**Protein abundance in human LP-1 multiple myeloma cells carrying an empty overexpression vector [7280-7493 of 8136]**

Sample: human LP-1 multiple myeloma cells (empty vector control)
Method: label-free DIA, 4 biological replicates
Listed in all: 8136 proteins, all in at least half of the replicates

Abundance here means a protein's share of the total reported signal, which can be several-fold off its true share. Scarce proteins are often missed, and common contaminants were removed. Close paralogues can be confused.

| gene | abundance (ppm) |
| --- | --- |
| CEP20 | 3.1 |
| MYO7B | 3.1 |
| EFNA5 | 3.1 |
| KLHDC3 | 3.1 |
| LATS1 | 3.1 |
| TSC22D1 | 3.1 |
| TJP1 | 3 |
| CYP2U1 | 3 |
| EPHA4 | 3 |
| ZSWIM8 | 3 |
| NR2C1 | 3 |
| ZNF740 | 3 |
| FBXL6 | 3 |
| ABCD1 | 3 |
| PPM1L | 3 |
| KHK | 3 |
| BICD1 | 3 |
| SNX13 | 3 |
| MGAT5 | 3 |
| C9orf40 | 3 |
| AHDC1 | 3 |
| PTP4A3 | 3 |
| PLEKHG4 | 3 |
| CFAP97 | 3 |
| TRANK1 | 3 |
| MFNG | 3 |
| ITFG2 | 3 |
| TEAD4 | 3 |
| SPRY4 | 3 |
| TRAPPC14 | 3 |
| ADAT1 | 3 |
| GTF3A | 3 |
| AMD1 | 3 |
| DGKI | 3 |
| KICS2 | 3 |
| ZNF691 | 3 |
| IL27RA | 3 |
| ZNG1A | 3 |
| ZDHHC17 | 3 |
| AFMID | 3 |
| LAG3 | 3 |
| PLEKHA7 | 3 |
| DTX2 | 3 |
| TBC1D31 | 3 |
| SLC5A6 | 3 |
| CLN3 | 2.9 |
| PHYH | 2.9 |
| ENTR1 | 2.9 |
| SLC43A1 | 2.9 |
| EXO1 | 2.9 |
| VAMP5 | 2.9 |
| UNC119 | 2.9 |
| PLPP6 | 2.9 |
| ZNF696 | 2.9 |
| TMEM248 | 2.9 |
| USP30 | 2.9 |
| PAAT | 2.9 |
| ATP11A | 2.9 |
| CDT1 | 2.9 |
| RPL26L1 | 2.9 |
| TECTA | 2.9 |
| ABI2 | 2.9 |
| ZNF276 | 2.9 |
| CRYAB | 2.9 |
| MAGED1 | 2.9 |
| PCMTD2 | 2.9 |
| FBXO21 | 2.9 |
| EPC2 | 2.9 |
| NDRG2 | 2.9 |
| BBC3 | 2.9 |
| C2CD3 | 2.9 |
| C16orf86 | 2.9 |
| TET2 | 2.8 |
| RBSN | 2.8 |
| MTCL2 | 2.8 |
| STK16 | 2.8 |
| ZC3H10 | 2.8 |
| CNPY4 | 2.8 |
| PDIK1L | 2.8 |
| ARL15 | 2.8 |
| ITPKC | 2.8 |
| GOLGA1 | 2.8 |
| CDC6 | 2.8 |
| KLHL24 | 2.8 |
| TRIM14 | 2.8 |
| PTPN13 | 2.8 |
| SMIM8 | 2.8 |
| NAT9 | 2.8 |
| MYC | 2.8 |
| STYX | 2.8 |
| GPR180 | 2.8 |
| SAP30L | 2.8 |
| DHRSX | 2.8 |
| FANCG | 2.8 |
| PCGF5 | 2.8 |
| CHST14 | 2.8 |
| ATRN | 2.8 |
| CRTC3 | 2.8 |
| SH3TC1 | 2.8 |
| PCBP4 | 2.8 |
| CHD6 | 2.8 |
| UBE3D | 2.8 |
| TCIRG1 | 2.8 |
| PPDPF | 2.8 |
| SLC35B3 | 2.8 |
| STAP2 | 2.8 |
| C9orf72 | 2.8 |
| TPRN | 2.8 |
| SGO1 | 2.7 |
| ERCC8 | 2.7 |
| CDNF | 2.7 |
| UHMK1 | 2.7 |
| PIGN | 2.7 |
| ZNF250 | 2.7 |
| ATP8A1 | 2.7 |
| MAPKBP1 | 2.7 |
| ZFAND3 | 2.7 |
| CDH17 | 2.7 |
| ZNRF1 | 2.7 |
| TTC38 | 2.7 |
| ATP6V1G2 | 2.7 |
| CD28 | 2.7 |
| GPSM3 | 2.7 |
| MX1 | 2.7 |
| MEAK7 | 2.7 |
| MAPT | 2.7 |
| CLK4 | 2.7 |
| EXOG | 2.7 |
| ATP2B2 | 2.7 |
| AFG1L | 2.7 |
| TP53I11 | 2.7 |
| MAP2K5 | 2.7 |
| C6orf89 | 2.7 |
| EMB | 2.7 |
| ZNF121 | 2.7 |
| HAGHL | 2.7 |
| SHROOM2 | 2.6 |
| ZFYVE28 | 2.6 |
| ZNF48 | 2.6 |
| STN1 | 2.6 |
| LCORL | 2.6 |
| GDPD1 | 2.6 |
| PEX26 | 2.6 |
| CHPF | 2.6 |
| AASDH | 2.6 |
| EXT2 | 2.6 |
| ARMC5 | 2.6 |
| TNIK | 2.6 |
| GLCE | 2.6 |
| ACSM3 | 2.6 |
| XBP1 | 2.6 |
| CLDND1 | 2.6 |
| TOB2 | 2.6 |
| SDHC | 2.6 |
| TTC14 | 2.6 |
| RFLNB | 2.6 |
| RBL1 | 2.6 |
| GBA2 | 2.6 |
| GLRX2 | 2.6 |
| C6orf136 | 2.6 |
| CCNL2 | 2.6 |
| MAPK4 | 2.6 |
| DAPK3 | 2.6 |
| MSANTD4 | 2.6 |
| CCDC82 | 2.5 |
| PLA2G12A | 2.5 |
| BAIAP2L1 | 2.5 |
| RAPH1 | 2.5 |
| ZBP1 | 2.5 |
| STK25 | 2.5 |
| OTUD3 | 2.5 |
| ZNF224 | 2.5 |
| CHST11 | 2.5 |
| MAGEA10 | 2.5 |
| ABHD14A | 2.5 |
| SEMA4D | 2.5 |
| SDCCAG8 | 2.5 |
| CCNY | 2.5 |
| ETFRF1 | 2.5 |
| ALAS1 | 2.5 |
| TNFRSF13B | 2.5 |
| AIM2 | 2.5 |
| ZNF689 | 2.5 |
| ZNF526 | 2.5 |
| OSBPL6 | 2.5 |
| PLEKHA1 | 2.5 |
| BRWD3 | 2.5 |
| OBSCN | 2.5 |
| TNFAIP2 | 2.5 |
| LCMT2 | 2.5 |
| S100A9 | 2.5 |
| NEDD4 | 2.5 |
| CEP83 | 2.5 |
| FAM234A | 2.4 |
| ARHGEF11 | 2.4 |
| ZBED6 | 2.4 |
| GALNT4 | 2.4 |
| ZNF653 | 2.4 |
| ZBTB9 | 2.4 |
| STXBP6 | 2.4 |
| AMER1 | 2.4 |
| RFX7 | 2.4 |
| ZER1 | 2.4 |
| RECK | 2.4 |
| CYSTM1 | 2.4 |
| SLFN5 | 2.4 |
| EPHB2 | 2.4 |
| PARD6A | 2.4 |
| LIMK1 | 2.4 |
| F2R | 2.4 |
| RBM18 | 2.4 |
| ZNF672 | 2.4 |
| DAG1 | 2.4 |
| WWC2 | 2.4 |